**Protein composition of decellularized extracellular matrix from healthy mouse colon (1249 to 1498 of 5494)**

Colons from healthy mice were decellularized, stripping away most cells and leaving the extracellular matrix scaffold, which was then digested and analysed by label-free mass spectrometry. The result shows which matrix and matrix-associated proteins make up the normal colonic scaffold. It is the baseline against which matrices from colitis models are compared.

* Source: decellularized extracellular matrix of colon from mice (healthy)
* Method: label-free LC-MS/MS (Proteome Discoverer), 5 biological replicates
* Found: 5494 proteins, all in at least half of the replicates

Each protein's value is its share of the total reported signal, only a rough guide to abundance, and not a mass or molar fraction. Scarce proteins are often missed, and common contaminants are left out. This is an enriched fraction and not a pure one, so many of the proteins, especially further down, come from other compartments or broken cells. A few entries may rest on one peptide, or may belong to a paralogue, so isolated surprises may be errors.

1249. Smarca4 SWI/SNF-related matrix-associated actin-dependent regulator of chromatin subfamily A member 4 [Q3TKT4] — 31 ppm, known location: nucleus
1250. Mrpl13 Large ribosomal subunit protein uL13m [Q9D1P0] — 31 ppm, known location: mitochondrion
1251. Psmd12 26S proteasome non-ATPase regulatory subunit 12 [Q9D8W5] — 31 ppm
1252. Rabif Guanine nucleotide exchange factor MSS4 [Q91X96] — 31 ppm
1253. Ube2v1 Ubiquitin-conjugating enzyme E2 variant 1 [Q9CZY3] — 31 ppm, known location: nucleus
1254. Copb2 Coatomer subunit beta' [O55029] — 31 ppm, known location: cytoplasm and cytosol
1255. Ripk3 Receptor-interacting serine/threonine-protein kinase 3 [Q9QZL0] — 31 ppm, known location: cytoplasm and cytosol
1256. Dnaja3 DnaJ homolog subfamily A member 3, mitochondrial [Q99M87] — 31 ppm, known location: mitochondrion and cytoplasm
1257. Npnt Nephronectin [Q91V88] — 31 ppm, known location: secreted and extracellular space
1258. Cntrl Centriolin [A2AL36] — 31 ppm, known location: cytoplasm and cytoskeleton
1259. Hps6 BLOC-2 complex member HPS6 [Q8BLY7] — 31 ppm, known location: microsome membrane and cytoplasm
1260. Copb1 Coatomer subunit beta [Q9JIF7] — 31 ppm, known location: cytoplasm and Golgi
1261. Fat4 Protocadherin Fat 4 [Q2PZL6] — 31 ppm, known location: membrane
1262. Ywhab 14-3-3 protein beta/alpha [Q9CQV8] — 31 ppm, known location: cytoplasm and melanosome
1263. Pkm Pyruvate kinase PKM [P52480] — 31 ppm, known location: cytoplasm and nucleus
1264. Sec61a1 Protein transport protein Sec61 subunit alpha isoform 1 [P61620] — 30 ppm, known location: endoplasmic reticulum
1265. Pycr2 Pyrroline-5-carboxylate reductase 2 [Q922Q4] — 30 ppm, known location: cytoplasm and mitochondrion
1266. Grk5 G protein-coupled receptor kinase 5 [Q8VEB1] — 30 ppm, known location: cytoplasm and nucleus
1267. Kpnb1 Importin subunit beta-1 [P70168] — 30 ppm, known location: cytoplasm and nucleus
1268. Myo18a Unconventional myosin-XVIIIa [Q9JMH9] — 30 ppm, known location: Golgi and cytoplasm
1269. Triobp TRIO and F-actin-binding protein [Q99KW3] — 30 ppm, known location: nucleus and cytoplasm
1270. Vcpip1 Deubiquitinating protein VCPIP1 [Q8CDG3] — 30 ppm, known location: nucleus and cytoplasm
1271. Hpx Hemopexin [Q91X72] — 30 ppm, known location: secreted
1272. Cwf19l1 CWF19-like protein 1 [Q8CI33] — 30 ppm
1273. Nrp2 Neuropilin-2 [O35375] — 30 ppm, known location: membrane
1274. Ncoa2 Nuclear receptor coactivator 2 [Q61026] — 30 ppm, known location: nucleus
1275. Metap2 Methionine aminopeptidase 2 [O08663] — 30 ppm, known location: cytoplasm
1276. Ncf4 Neutrophil cytosol factor 4 [P97369] — 30 ppm, known location: cytoplasm and cytosol
1277. Pde5a cGMP-specific 3',5'-cyclic phosphodiesterase [Q8CG03] — 30 ppm
1278. Map3k3 Mitogen-activated protein kinase kinase kinase 3 [Q61084] — 30 ppm
1279. Snx9 Sorting nexin-9 [Q91VH2] — 30 ppm, known location: cytoplasmic vesicle membrane and cell membrane
1280. Jak2 Tyrosine-protein kinase JAK2 [Q62120] — 30 ppm, known location: endomembrane system and cytoplasm
1281. Vasp Vasodilator-stimulated phosphoprotein [P70460] — 30 ppm, known location: cytoplasm and cytoskeleton
1282. Hs1bp3 HCLS1-binding protein 3 [Q3TC93] — 30 ppm
1283. Prkag1 5'-AMP-activated protein kinase subunit gamma-1 [O54950] — 30 ppm
1284. Cdk11b Cyclin-dependent kinase 11B [P24788] — 30 ppm
1285. Comt Catechol O-methyltransferase [O88587] — 30 ppm, known location: cytoplasm and cell membrane
1286. Sec23a Protein transport protein Sec23A [Q01405] — 30 ppm, known location: cytoplasmic vesicle and copii-coated vesicle membrane
1287. Cct4 T-complex protein 1 subunit delta [P80315] — 30 ppm, known location: cytoplasm and melanosome
1288. Exog Nuclease EXOG, mitochondrial [Q8C163] — 30 ppm, known location: mitochondrion
1289. Nup210 Nuclear pore membrane glycoprotein 210 [Q9QY81] — 30 ppm, known location: nucleus and nuclear pore complex
1290. Rbbp5 Retinoblastoma-binding protein 5 [Q8BX09] — 29 ppm, known location: nucleus
1291. Gulp1 PTB domain-containing engulfment adapter protein 1 [Q8K2A1] — 29 ppm, known location: cytoplasm
1292. Dhrs1 Dehydrogenase/reductase SDR family member 1 [Q99L04] — 29 ppm, known location: endoplasmic reticulum
1293. Nup160 Nuclear pore complex protein Nup160 [Q9Z0W3] — 29 ppm, known location: nucleus and nuclear pore complex
1294. Smpd4 Sphingomyelin phosphodiesterase 4 [Q6ZPR5] — 29 ppm, known location: endoplasmic reticulum and Golgi
1295. Rbm22 Pre-mRNA-splicing factor RBM22 [Q8BHS3] — 29 ppm, known location: nucleus and cytoplasm
1296. Mtco2 Cytochrome c oxidase subunit 2 [P00405] — 29 ppm, known location: mitochondrion
1297. Akap13 A-kinase anchor protein 13 [E9Q394] — 29 ppm, known location: cytoplasm and cytosol
1298. Ckmt1 Creatine kinase U-type, mitochondrial [P30275] — 29 ppm, known location: mitochondrion
1299. Actn3 Alpha-actinin-3 [O88990] — 29 ppm
1300. Mkrn2 E3 ubiquitin-protein ligase makorin-2 [Q9ERV1] — 29 ppm, known location: cytoplasm and nucleus
1301. Rnasel 2-5A-dependent ribonuclease [Q05921] — 29 ppm, known location: cytoplasm and mitochondrion
1302. Gtf2i General transcription factor II-I [Q9ESZ8] — 29 ppm, known location: cytoplasm and nucleus
1303. Ctrb1 Chymotrypsinogen B [Q9CR35] — 29 ppm, known location: secreted and extracellular space
1304. Chmp1a Charged multivesicular body protein 1a [Q921W0] — 29 ppm, known location: cytoplasm and endosome membrane
1305. Ccar2 Cell cycle and apoptosis regulator protein 2 [Q8VDP4] — 29 ppm, known location: nucleus and cytoplasm
1306. Rdh10 Retinol dehydrogenase 10 [Q8VCH7] — 29 ppm, known location: microsome membrane and endoplasmic reticulum
1307. Kif3b Kinesin-like protein KIF3B [Q61771] — 28 ppm, known location: cytoplasm and cytoskeleton
1308. Srrm2 Serine/arginine repetitive matrix protein 2 [Q8BTI8] — 28 ppm, known location: nucleus
1309. Ptpre Receptor-type tyrosine-protein phosphatase epsilon [P49446] — 28 ppm, known location: cell membrane and cytoplasm
1310. Nfatc1 Nuclear factor of activated T-cells, cytoplasmic 1 [O88942] — 28 ppm, known location: cytoplasm and nucleus
1311. Rps21 Small ribosomal subunit protein eS21 [Q9CQR2] — 28 ppm, known location: cytoplasm and cytosol
1312. Akap8l A-kinase anchor protein 8-like [Q9R0L7] — 28 ppm, known location: nucleus and pml body
1313. Eif1a Eukaryotic translation initiation factor 1A [Q60872] — 28 ppm, known location: cytoplasm
1314. Uvrag UV radiation resistance-associated protein [Q8K245] — 28 ppm, known location: late endosome and lysosome
1315. Akap8 A-kinase anchor protein 8 [Q9DBR0] — 28 ppm, known location: nucleus and nucleolus
1316. Erlin1 Erlin-1 [Q91X78] — 28 ppm, known location: endoplasmic reticulum
1317. Map2k7 Dual specificity mitogen-activated protein kinase kinase 7 [Q8CE90] — 28 ppm, known location: nucleus and cytoplasm
1318. Themis2 Protein THEMIS2 [Q91YX0] — 28 ppm, known location: nucleus and cytoplasm
1319. Ckap5 Cytoskeleton-associated protein 5 [A2AGT5] — 28 ppm, known location: cytoplasm and cytoskeleton
1320. Eif3b Eukaryotic translation initiation factor 3 subunit B [Q8JZQ9] — 28 ppm, known location: cytoplasm and stress granule
1321. Zfyve21 Zinc finger FYVE domain-containing protein 21 [Q8VCM3] — 28 ppm, known location: cell junction and focal adhesion
1322. Elp3 Elongator complex protein 3 [Q9CZX0] — 28 ppm, known location: cytoplasm and nucleus
1323. D2hgdh D-2-hydroxyglutarate dehydrogenase, mitochondrial [Q8CIM3] — 28 ppm, known location: mitochondrion
1324. Mat2a S-adenosylmethionine synthase isoform type-2 [Q3THS6] — 28 ppm
1325. Ndufs1 NADH-ubiquinone oxidoreductase 75 kDa subunit, mitochondrial [Q91VD9] — 28 ppm, known location: mitochondrion
1326. Colgalt1 Procollagen galactosyltransferase 1 [Q8K297] — 28 ppm, known location: endoplasmic reticulum
1327. Fes Tyrosine-protein kinase Fes/Fps [P16879] — 28 ppm, known location: cytoplasm and cytosol
1328. Farsb Phenylalanine--tRNA ligase beta subunit [Q9WUA2] — 28 ppm, known location: cytoplasm
1329. Mpp1 55 kDa erythrocyte membrane protein [P70290] — 28 ppm, known location: cell membrane and cell projection
1330. Ythdc1 YTH domain-containing protein 1 [E9Q5K9] — 28 ppm, known location: nucleus
1331. Frmd6 FERM domain-containing protein 6 [Q8C0V9] — 28 ppm, known location: cytoplasm and cell membrane
1332. Dtymk Thymidylate kinase [P97930] — 27 ppm
1333. Src Proto-oncogene tyrosine-protein kinase Src [P05480] — 27 ppm, known location: cell membrane and mitochondrion
1334. Arpc3 Actin-related protein 2/3 complex subunit 3 [Q9JM76] — 27 ppm, known location: cytoplasm and cytoskeleton
1335. Cct6a T-complex protein 1 subunit zeta [P80317] — 27 ppm, known location: cytoplasm
1336. Mapk14 Mitogen-activated protein kinase 14 [P47811] — 27 ppm, known location: cytoplasm and nucleus
1337. Ahcyl1 S-adenosylhomocysteine hydrolase-like protein 1 [Q80SW1] — 27 ppm, known location: endoplasmic reticulum and cytoplasm
1338. Rhob Rho-related GTP-binding protein RhoB [P62746] — 27 ppm, known location: late endosome membrane and cell membrane
1339. Arl8a ADP-ribosylation factor-like protein 8A [Q8VEH3] — 27 ppm, known location: late endosome membrane and lysosome
1340. Reps1 RalBP1-associated Eps domain-containing protein 1 [O54916] — 27 ppm, known location: membrane and clathrin-coated pit
1341. Fer Tyrosine-protein kinase Fer [P70451] — 27 ppm, known location: cytoplasm and cytoskeleton
1342. Septin9 Septin-9 [Q80UG5] — 27 ppm, known location: cytoplasm and cytoskeleton
1343. Rit1 GTP-binding protein Rit1 [P70426] — 27 ppm, known location: cell membrane
1344. Ckap4 Cytoskeleton-associated protein 4 [Q8BMK4] — 27 ppm, known location: endoplasmic reticulum and cell membrane
1345. Elmo1 Engulfment and cell motility protein 1 [Q8BPU7] — 27 ppm, known location: cytoplasm and cell membrane
1346. Aars1 Alanine--tRNA ligase, cytoplasmic [Q8BGQ7] — 27 ppm, known location: cytoplasm and nucleus
1347. Insc Protein inscuteable homolog [Q3HNM7] — 27 ppm, known location: cytoplasm and cell cortex
1348. Zc3h11a Zinc finger CCCH domain-containing protein 11A [Q6NZF1] — 27 ppm, known location: nucleus
1349. Ostm1 Osteopetrosis-associated transmembrane protein 1 [Q8BGT0] — 27 ppm, known location: lysosome
1350. Smad4 Mothers against decapentaplegic homolog 4 [P97471] — 27 ppm, known location: cytoplasm and nucleus
1351. Cd44 CD44 antigen [P15379] — 27 ppm, known location: cell membrane and cell projection
1352. Stat5a Signal transducer and activator of transcription 5A [P42230] — 27 ppm, known location: cytoplasm and nucleus
1353. Aacs Acetoacetyl-CoA synthetase [Q9D2R0] — 27 ppm, known location: cytoplasm and cytosol
1354. Myo7b Unconventional myosin-VIIb [Q99MZ6] — 27 ppm, known location: cytoplasm and cytoskeleton
1355. Mcm6 DNA replication licensing factor MCM6 [P97311] — 27 ppm, known location: nucleus and chromosome
1356. Rab9a Ras-related protein Rab-9A [Q9R0M6] — 27 ppm, known location: cell membrane and endoplasmic reticulum
1357. Syn2 Synapsin-2 [Q64332] — 27 ppm, known location: synapse
1358. Anp32e Acidic leucine-rich nuclear phosphoprotein 32 family member E [P97822] — 27 ppm, known location: cytoplasm and nucleus
1359. Agap3 Arf-GAP with GTPase, ANK repeat and PH domain-containing protein 3 [Q8VHH5] — 27 ppm, known location: cytoplasm
1360. Mapre1 Microtubule-associated protein RP/EB family member 1 [Q61166] — 27 ppm, known location: cytoplasm and cytoskeleton
1361. Dffb DNA fragmentation factor subunit beta [O54788] — 26 ppm, known location: cytoplasm and nucleus
1362. Hspa2 Heat shock-related 70 kDa protein 2 [P17156] — 26 ppm, known location: cytoplasm and cytoskeleton
1363. Tshr Thyrotropin receptor [P47750] — 26 ppm, known location: cell membrane and basolateral cell membrane
1364. Rai14 Ankycorbin [Q9EP71] — 26 ppm, known location: cytoplasm and cytoskeleton
1365. Dynll1 Dynein light chain 1, cytoplasmic [P63168] — 26 ppm, known location: cytoplasm and cytoskeleton
1366. Ank2 Ankyrin-2 [Q8C8R3] — 26 ppm, known location: cytoplasm and cytoskeleton
1367. Slc25a24 Mitochondrial adenyl nucleotide antiporter SLC25A24 [Q8BMD8] — 26 ppm, known location: mitochondrion
1368. Gucy1b1 Guanylate cyclase soluble subunit beta-1 [O54865] — 26 ppm, known location: cytoplasm
1369. Zfx Zinc finger X-chromosomal protein [P17012] — 26 ppm, known location: nucleus
1370. Ascc3 Activating signal cointegrator 1 complex subunit 3 [E9PZJ8] — 26 ppm, known location: nucleus and cytoplasm
1371. Pex5 Peroxisomal targeting signal 1 receptor [O09012] — 26 ppm, known location: cytoplasm and cytosol
1372. Rcn1 Reticulocalbin-1 [Q05186] — 26 ppm, known location: endoplasmic reticulum
1373. Skt Sickle tail protein [A2AQ25] — 26 ppm, known location: cytoplasm and cytoskeleton
1374. Ikzf3 Zinc finger protein Aiolos [O08900] — 26 ppm, known location: nucleus and cytoplasm
1375. Ralbp1 RalA-binding protein 1 [Q62172] — 26 ppm, known location: cell membrane and cytoplasm
1376. Col3a1 Collagen alpha-1(III) chain [P08121] — 26 ppm, known location: secreted and extracellular space
1377. Trim34a E3 ubiquitin-protein ligase TRIM34A [Q99PP6] — 26 ppm, known location: cytoplasm and mitochondrion
1378. Clp1 Polyribonucleotide 5'-hydroxyl-kinase Clp1 [Q99LI9] — 26 ppm, known location: nucleus
1379. Add1 Alpha-adducin [Q9QYC0] — 26 ppm, known location: cytoplasm and cytoskeleton
1380. Kif3a Kinesin-like protein KIF3A [P28741] — 26 ppm, known location: cytoplasm and cytoskeleton
1381. Arhgap10 Rho GTPase-activating protein 10 [Q6Y5D8] — 26 ppm, known location: cytoplasm and perinuclear region
1382. Rchy1 RING finger and CHY zinc finger domain-containing protein 1 [Q9CR50] — 26 ppm, known location: nucleus and cytoplasm
1383. Lrpprc Leucine-rich PPR motif-containing protein, mitochondrial [Q6PB66] — 26 ppm, known location: mitochondrion and nucleus
1384. Shmt2 Serine hydroxymethyltransferase, mitochondrial [Q9CZN7] — 26 ppm, known location: mitochondrion and cytoplasm
1385. Rab5b Ras-related protein Rab-5B [P61021] — 26 ppm, known location: cell membrane and early endosome membrane
1386. Mrpl43 Large ribosomal subunit protein mL43 [Q99N89] — 26 ppm, known location: mitochondrion
1387. Pip5k1c Phosphatidylinositol 4-phosphate 5-kinase type-1 gamma [O70161] — 26 ppm, known location: cell membrane and endomembrane system
1388. Clta Clathrin light chain A [O08585] — 26 ppm, known location: cytoplasmic vesicle membrane and membrane
1389. Fyco1 FYVE and coiled-coil domain-containing protein 1 [Q8VDC1] — 26 ppm, known location: cytoplasmic vesicle and autophagosome
1390. Tnip1 TNFAIP3-interacting protein 1 [Q9WUU8] — 26 ppm, known location: cytoplasm and nucleus
1391. Rab5a Ras-related protein Rab-5A [Q9CQD1] — 26 ppm, known location: cell membrane and early endosome membrane
1392. Arhgap31 Rho GTPase-activating protein 31 [A6X8Z5] — 26 ppm, known location: cell projection and lamellipodium
1393. Trio Triple functional domain protein [Q0KL02] — 26 ppm, known location: cytoplasm and cell projection
1394. Atp6v1a V-type proton ATPase catalytic subunit A [P50516] — 26 ppm, known location: cytoplasm and cytosol
1395. Alox15 Polyunsaturated fatty acid lipoxygenase ALOX15 [P39654] — 26 ppm, known location: cytoplasm and cytosol
1396. Npm1 Nucleophosmin [Q61937] — 26 ppm, known location: nucleus and nucleolus
1397. Nek1 Serine/threonine-protein kinase Nek1 [P51954] — 26 ppm, known location: nucleus and cytoplasm
1398. Copg1 Coatomer subunit gamma-1 [Q9QZE5] — 26 ppm, known location: cytoplasm and cytosol
1399. Wdr82 WD repeat-containing protein 82 [Q8BFQ4] — 26 ppm, known location: nucleus and chromosome
1400. Ahr Aryl hydrocarbon receptor [P30561] — 25 ppm, known location: cytoplasm and nucleus
1401. Scrib Protein scribble homolog [Q80U72] — 25 ppm, known location: cell membrane and cell junction
1402. Rps6ka5 Ribosomal protein S6 kinase alpha-5 [Q8C050] — 25 ppm, known location: nucleus
1403. Uckl1 Uridine-cytidine kinase-like 1 [Q91YL3] — 25 ppm, known location: cytoplasm and nucleus
1404. Traf7 E3 ubiquitin-protein ligase TRAF7 [Q922B6] — 25 ppm, known location: cytoplasmic vesicle and cytoplasm
1405. Ruvbl2 RuvB-like 2 [Q9WTM5] — 25 ppm, known location: nucleus and nucleoplasm
1406. Pcif1 mRNA (2'-O-methyladenosine-N(6)-)-methyltransferase [P59114] — 25 ppm, known location: nucleus
1407. Hbs1l HBS1-like protein [Q69ZS7] — 25 ppm, known location: cytoplasm
1408. Dgka Diacylglycerol kinase alpha [O88673] — 25 ppm, known location: cytoplasm and cytosol
1409. Camk1d Calcium/calmodulin-dependent protein kinase type 1D [Q8BW96] — 25 ppm, known location: cytoplasm and nucleus
1410. Ak3 GTP:AMP phosphotransferase AK3, mitochondrial [Q9WTP7] — 25 ppm, known location: mitochondrion
1411. Prkci Protein kinase C iota type [Q62074] — 25 ppm, known location: cytoplasm and membrane
1412. Bub3 Mitotic checkpoint protein BUB3 [Q9WVA3] — 25 ppm, known location: nucleus and chromosome
1413. Ubap2l Ubiquitin-associated protein 2-like [Q80X50] — 25 ppm, known location: nucleus and chromosome
1414. Parva Alpha-parvin [Q9EPC1] — 25 ppm, known location: cell junction and focal adhesion
1415. Dnm2 Dynamin-2 [P39054] — 25 ppm, known location: cytoplasm and cytoskeleton
1416. Caskin2 Caskin-2 [Q8VHK1] — 25 ppm, known location: cytoplasm
1417. Fads1 Acyl-CoA (8-3)-desaturase [Q920L1] — 25 ppm, known location: endoplasmic reticulum and mitochondrion
1418. Tlr9 Toll-like receptor 9 [Q9EQU3] — 25 ppm, known location: endoplasmic reticulum and endosome
1419. Cdc23 Cell division cycle protein 23 homolog [Q8BGZ4] — 25 ppm
1420. Spast Spastin [Q9QYY8] — 25 ppm, known location: membrane and endoplasmic reticulum
1421. Kifc1 Kinesin-like protein KIFC1 [Q9QWT9] — 25 ppm, known location: nucleus and cytoplasm
1422. Oplah 5-oxoprolinase [Q8K010] — 25 ppm, known location: cytoplasm and cytosol
1423. Ap3d1 AP-3 complex subunit delta-1 [O54774] — 25 ppm, known location: cytoplasm and Golgi
1424. Rfc5 Replication factor C subunit 5 [Q9D0F6] — 25 ppm, known location: nucleus
1425. Rpa1 Replication protein A 70 kDa DNA-binding subunit [Q8VEE4] — 25 ppm, known location: nucleus and pml body
1426. Ndufa9 NADH dehydrogenase [ubiquinone] 1 alpha subcomplex subunit 9, mitochondrial [Q9DC69] — 25 ppm, known location: mitochondrion
1427. Ncl Nucleolin [P09405] — 25 ppm, known location: nucleus and nucleolus
1428. Oxct1 Succinyl-CoA:3-ketoacid coenzyme A transferase 1, mitochondrial [Q9D0K2] — 25 ppm, known location: mitochondrion
1429. Paics Bifunctional phosphoribosylaminoimidazole carboxylase/phosphoribosylaminoimidazole succinocarboxamide synthetase [Q9DCL9] — 25 ppm
1430. Dennd4c DENN domain-containing protein 4C [A6H8H2] — 25 ppm, known location: cytoplasmic vesicle membrane and cell membrane
1431. Stau2 Double-stranded RNA-binding protein Staufen homolog 2 [Q8CJ67] — 25 ppm, known location: cytoplasm and nucleus
1432. Bop1 Ribosome biogenesis protein BOP1 [P97452] — 24 ppm, known location: nucleus and nucleolus
1433. Eef1g Elongation factor 1-gamma [Q9D8N0] — 24 ppm
1434. Arfgef2 Brefeldin A-inhibited guanine nucleotide-exchange protein 2 [A2A5R2] — 24 ppm, known location: cytoplasm and membrane
1435. Shank3 SH3 and multiple ankyrin repeat domains protein 3 [Q4ACU6] — 24 ppm, known location: cytoplasm and synapse
1436. Akr1b1 Aldo-keto reductase family 1 member B1 [P45376] — 24 ppm, known location: cytoplasm
1437. Thsd7b Thrombospondin type-1 domain-containing protein 7B [Q6P4U0] — 24 ppm, known location: membrane
1438. Tenm4 Teneurin-4 [Q3UHK6] — 24 ppm, known location: cell membrane and cell projection
1439. Mrpl47 Large ribosomal subunit protein uL29m [Q8K2Y7] — 24 ppm, known location: mitochondrion
1440. Rab34 Ras-related protein Rab-34 [Q64008] — 24 ppm, known location: cytoplasm and Golgi
1441. Rps27l Small ribosomal subunit protein eS27-like [Q6ZWY3] — 24 ppm
1442. Ppp2r1b Serine/threonine-protein phosphatase 2A 65 kDa regulatory subunit A beta isoform [Q7TNP2] — 24 ppm
1443. Cgnl1 Cingulin-like protein 1 [Q6AW69] — 24 ppm, known location: cell junction and tight junction
1444. Rps28 Small ribosomal subunit protein eS28 [P62858] — 24 ppm, known location: cytoplasm and cytosol
1445. Phldb2 Pleckstrin homology-like domain family B member 2 [Q8K1N2] — 24 ppm, known location: cytoplasm and membrane
1446. Arhgef25 Rho guanine nucleotide exchange factor 25 [Q9CWR0] — 24 ppm, known location: cytoplasm and myofibril
1447. Pip4k2c Phosphatidylinositol 5-phosphate 4-kinase type-2 gamma [Q91XU3] — 24 ppm, known location: endoplasmic reticulum and cytoplasm
1448. Pkp4 Plakophilin-4 [Q68FH0] — 24 ppm, known location: cell junction and desmosome
1449. Mtmr1 Phosphatidylinositol-3-phosphate phosphatase MTMR1 [Q9Z2C4] — 24 ppm, known location: cell membrane and cytoplasm
1450. Isca2 Iron-sulfur cluster assembly 2 homolog, mitochondrial [Q9DCB8] — 24 ppm, known location: mitochondrion
1451. Ang4 Angiogenin-4 [Q3TMQ6] — 24 ppm, known location: secreted and cytoplasmic vesicle
1452. Ppp2r2a Serine/threonine-protein phosphatase 2A 55 kDa regulatory subunit B alpha isoform [Q6P1F6] — 24 ppm
1453. Snap23 Synaptosomal-associated protein 23 [O09044] — 24 ppm, known location: cell membrane and synapse
1454. Nr1d1 Nuclear receptor subfamily 1 group D member 1 [Q3UV55] — 24 ppm, known location: nucleus and cytoplasm
1455. Helz Probable helicase with zinc finger domain [Q6DFV5] — 24 ppm, known location: nucleus
1456. Gmeb1 Glucocorticoid modulatory element-binding protein 1 [Q9JL60] — 24 ppm, known location: nucleus and cytoplasm
1457. Aprt Adenine phosphoribosyltransferase [P08030] — 24 ppm, known location: cytoplasm
1458. Pbrm1 Protein polybromo-1 [Q8BSQ9] — 23 ppm, known location: nucleus
1459. Hnrnpll Heterogeneous nuclear ribonucleoprotein L-like [Q921F4] — 23 ppm
1460. Rela Transcription factor p65 [Q04207] — 23 ppm, known location: nucleus and cytoplasm
1461. Dipk2a Divergent protein kinase domain 2A [Q3USZ8] — 23 ppm, known location: Golgi and cytoplasmic vesicle
1462. Znf385c Zinc finger protein 385C [A2A5E6] — 23 ppm, known location: nucleus
1463. Numb Protein numb homolog [Q9QZS3] — 23 ppm, known location: cell membrane and endosome membrane
1464. Alg2 Alpha-1,3/1,6-mannosyltransferase ALG2 [Q9DBE8] — 23 ppm, known location: endoplasmic reticulum
1465. Rexo4 RNA exonuclease 4 [Q6PAQ4] — 23 ppm, known location: nucleus and nucleolus
1466. Sparc SPARC [P07214] — 23 ppm, known location: secreted and extracellular space
1467. Trap1 Heat shock protein 75 kDa, mitochondrial [Q9CQN1] — 23 ppm, known location: mitochondrion
1468. Nup133 Nuclear pore complex protein Nup133 [Q8R0G9] — 23 ppm, known location: nucleus and nuclear pore complex
1469. Nubp2 Cytosolic Fe-S cluster assembly factor NUBP2 [Q9R061] — 23 ppm, known location: nucleus and cytoplasm
1470. Nfx1 Transcriptional repressor NF-X1 [B1AY10] — 23 ppm, known location: nucleus
1471. Arl2 ADP-ribosylation factor-like protein 2 [Q9D0J4] — 23 ppm, known location: mitochondrion and cytoplasm
1472. Trim65 E3 ubiquitin-protein ligase TRIM65 [Q8BFW4] — 23 ppm, known location: cytoplasm
1473. Znf787 Zinc finger protein 787 [Q8BIF9] — 23 ppm, known location: nucleus
1474. Ap2s1 AP-2 complex subunit sigma [P62743] — 23 ppm, known location: cell membrane and membrane
1475. Prkg1 cGMP-dependent protein kinase 1 [P0C605] — 23 ppm, known location: cytoplasm
1476. Dhfr Dihydrofolate reductase [P00375] — 23 ppm, known location: mitochondrion and cytoplasm
1477. Zap70 Tyrosine-protein kinase ZAP-70 [P43404] — 23 ppm, known location: cytoplasm and cell membrane
1478. Igsf10 Immunoglobulin superfamily member 10 [Q3V1M1] — 23 ppm, known location: secreted
1479. Fgf2 Fibroblast growth factor 2 [P15655] — 23 ppm, known location: secreted and nucleus
1480. Adcy6 Adenylate cyclase type 6 [Q01341] — 23 ppm, known location: cell membrane and cell projection
1481. Pan3 PAN2-PAN3 deadenylation complex subunit Pan3 [Q640Q5] — 23 ppm, known location: cytoplasm and p-body
1482. Sdf4 45 kDa calcium-binding protein [Q61112] — 23 ppm, known location: Golgi
1483. Ddx52 Probable ATP-dependent RNA helicase DDX52 [Q8K301] — 23 ppm, known location: nucleus and nucleolus
1484. Las1l Ribosomal biogenesis protein LAS1L [A2BE28] — 23 ppm, known location: nucleus and nucleolus
1485. Kiaa1328 Protein hinderin [Q6NZK5] — 22 ppm
1486. Hnrnpd Heterogeneous nuclear ribonucleoprotein D0 [Q60668] — 22 ppm, known location: nucleus and cytoplasm
1487. Mki67 Proliferation marker protein Ki-67 [E9PVX6] — 22 ppm, known location: chromosome and nucleus
1488. Srpx2 Sushi repeat-containing protein SRPX2 [Q8R054] — 22 ppm, known location: secreted and cytoplasm
1489. Sorcs1 VPS10 domain-containing receptor SorCS1 [Q9JLC4] — 22 ppm, known location: membrane
1490. Clcn4 H(+)/Cl(-) exchange transporter 4 [Q61418] — 22 ppm, known location: early endosome membrane and late endosome membrane
1491. Cdh13 Cadherin-13 [Q9WTR5] — 22 ppm, known location: cell membrane and cytoplasm
1492. Pgrmc1 Membrane-associated progesterone receptor component 1 [O55022] — 22 ppm, known location: microsome membrane and endoplasmic reticulum
1493. Fmo1 Flavin-containing monooxygenase 1 [P50285] — 22 ppm, known location: endoplasmic reticulum
1494. Trim3 Tripartite motif-containing protein 3 [Q9R1R2] — 22 ppm, known location: cytoplasm and early endosome
1495. Ncor1 Nuclear receptor corepressor 1 [Q60974] — 22 ppm, known location: nucleus
1496. Trrap Transformation/transcription domain-associated protein [Q80YV3] — 22 ppm, known location: nucleus
1497. Steap4 Metalloreductase STEAP4 [Q923B6] — 22 ppm, known location: cell membrane and Golgi
1498. P06330 Ig heavy chain V region AC38 205.12 — 22 ppm